== ATP22 (Mitochondrial translation factor ATP22), Saccharomyces cerevisiae ==

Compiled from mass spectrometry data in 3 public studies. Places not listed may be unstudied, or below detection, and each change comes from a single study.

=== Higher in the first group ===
* nitrogen limitation (C/N 30) vs carbon limitation — Saccharomyces cerevisiae chemostat cultures at dilution rate 0.2 per hour — 1.5-fold (n=2)
* nitrogen limitation (C/N 50) vs carbon limitation — Saccharomyces cerevisiae chemostat cultures at dilution rate 0.2 per hour — 1.6-fold (n=2)

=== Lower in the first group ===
* 37 °C vs 23 °C in wild type — mitochondria isolated from Saccharomyces cerevisiae YPH499 cells — 1.8-fold (n=4)

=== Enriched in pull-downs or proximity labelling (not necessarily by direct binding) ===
* Phb2-FLAG pull-down vs untagged wild-type control, LDS elution — anti-FLAG pull-downs from lysed mitochondria of Saccharomyces cerevisiae — 3.2-fold (n=3)